# LOC107925128 Berberine bridge enzyme-like 21, Gossypium hirsutum

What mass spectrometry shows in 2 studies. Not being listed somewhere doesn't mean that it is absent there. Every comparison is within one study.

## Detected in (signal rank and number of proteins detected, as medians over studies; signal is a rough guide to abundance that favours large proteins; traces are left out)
mature pollen: no. 270 of 4400 (1 study)
pollen: no. 330 of 810 (1 study)
pollen, binucleate microspore stage: no. 1800 of 4500 (1 study)
pollen, uninucleate microspore stage: no. 1900 of 4400 (1 study)
pollen, tetrad stage: no. 2100 of 4400 (1 study)